Title: At5g08100 (Isoaspartyl peptidase/L-asparaginase 1) in Arabidopsis thaliana [P50287]

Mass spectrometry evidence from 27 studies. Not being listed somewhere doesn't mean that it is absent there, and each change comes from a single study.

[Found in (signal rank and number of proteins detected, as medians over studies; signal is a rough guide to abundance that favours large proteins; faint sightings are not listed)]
cell suspension culture [rank 1200 of 4800 (1 study)]
whole plant [rank 2100 of 4900 (3 studies, 1700 to 2800)]
leaf [rank 1800 of 3200 (5 studies, 1000 to 2300)]
seedling [rank 2400 of 5200 (10 studies, middle half 2200 to 2500)]
cultured cells [rank 2600 of 5100 (2 studies, 1400 to 3800)]
leaf epidermis [rank 2200 of 3700 (1 study)]
dry seed [rank 1900 of 2800 (1 study)]
leaf epidermis (Arabidopsis thaliana with Fusarium graminearum) [rank 2200 of 3600 (1 study)]
root [rank 3200 of 6200 (2 studies, 3100 to 3400)]
seed [rank 4100 of 7800 (1 study)]

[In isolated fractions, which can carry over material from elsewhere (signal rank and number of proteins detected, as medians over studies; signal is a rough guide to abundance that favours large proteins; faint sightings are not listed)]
cell suspension culture, soluble fraction [rank 950 of 6000 (1 study)]

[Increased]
Cvi-0 vs Col-0, imbibed seeds, polysomal fraction [seeds of Arabidopsis thaliana accession Cvi-0 vs seeds of Arabidopsis thaliana accession Col-0]: 2.1-fold (n=3)
nitrogen starvation vs control with nitrogen, in atg7 knockout [Arabidopsis thaliana plants]: 1.7-fold (n=4)
nitrogen starvation vs control with nitrogen, in atg8 nine-gene mutant [Arabidopsis thaliana plants]: 1.5-fold (n=4)

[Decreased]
phosphate vs phosphate-starved [Arabidopsis thaliana suspension cell cultures]: 1.5-fold (n=4)